## Arabidopsis thaliana CLH1 – Chlorophyllase-1 [O22527]

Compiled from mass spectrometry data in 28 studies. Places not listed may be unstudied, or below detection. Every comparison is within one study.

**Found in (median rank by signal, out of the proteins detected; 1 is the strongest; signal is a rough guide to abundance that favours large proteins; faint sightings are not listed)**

  leaf epidermis (Arabidopsis thaliana with Fusarium graminearum)  rank 1100 of 3600 (1 study)
  leaf epidermis  rank 1100 of 3700 (1 study)
  leaf  rank 1300 of 2800 (7 studies, 460 to 2100)
  rosette  rank 1600 of 3800 (3 studies, 1500 to 3000)
  whole plant  rank 2100 of 4600 (5 studies, 700 to 3400)
  shoot  rank 2500 of 6000 (3 studies, 2100 to 2900)
  seedling  rank 2700 of 6000 (6 studies, 2000 to 3600)
  seed  rank 4900 of 7800 (1 study)

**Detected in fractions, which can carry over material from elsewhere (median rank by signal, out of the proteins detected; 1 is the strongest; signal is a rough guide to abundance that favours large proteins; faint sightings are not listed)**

  leaf, membranes  rank 320 of 2600 (1 study)

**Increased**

  8 h high light vs normal light [leaves of 5-week-old Arabidopsis thaliana Col-0 plants]: 2× (n=4)
  snap33-1 mutant vs wild type [12-day-old Arabidopsis thaliana seedlings]: 18× (n=3)

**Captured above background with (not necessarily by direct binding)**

  SWP73B-YFP pull-down vs YFP-only control [anti-GFP pull-downs from three-week-old Arabidopsis thaliana plants]: 2.4× (n=6)

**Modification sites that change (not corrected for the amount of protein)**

  K130 ubiquitination (K-ε-GG) (O22527): dexamethasone (10 µM, 6 h, VND7 induction) vs mock, in VND7-VP16-GR line [10-day-old Arabidopsis thaliana seedlings]: 1.8× lower (n=4)
  K301 ubiquitination (K-ε-GG) (O22527): dexamethasone (10 µM, 6 h, VND7 induction) vs mock, in VND7-VP16-GR line [10-day-old Arabidopsis thaliana seedlings]: 3× lower (n=4)